Title: LOC100037748 (Elongation factor 1-alpha) in Zea mays

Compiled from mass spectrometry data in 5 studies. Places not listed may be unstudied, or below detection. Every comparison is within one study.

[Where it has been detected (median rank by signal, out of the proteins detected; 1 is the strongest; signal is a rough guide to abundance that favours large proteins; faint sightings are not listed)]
embryo: rank 34 of 1700 (1 study)
root: rank 46 of 1000 (3 studies, 9 to 380)
callus: rank 65 of 1400 (1 study)
leaf: rank 210 of 1500 (3 studies, 180 to 370)

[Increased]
PEG osmotic stress vs control in tolerant line, in leaves of popcorn maize seedlings of the osmotic-tolerant inbred line 1824-2: 1.5x (n=3)
PEG osmotic stress vs control in sensitive line, in leaves of popcorn maize seedlings of the osmotic-sensitive inbred line 1877-3: 2.6x (n=3)